## ERMN (Ermin) in Macaca mulatta

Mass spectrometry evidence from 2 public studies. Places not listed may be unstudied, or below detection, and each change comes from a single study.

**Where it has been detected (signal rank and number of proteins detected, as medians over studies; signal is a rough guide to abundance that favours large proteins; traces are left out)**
- hypothalamus [#900 of 6100 (1 study)]
- dorsolateral prefrontal cortex [#480 of 1100 (1 study)]
- hippocampus [#1500 of 5800 (1 study)]
- supramarginal gyrus [#1800 of 6200 (1 study)]
- frontal pole [#2900 of 6000 (1 study)]
- superior temporal gyrus [#3000 of 6000 (1 study)]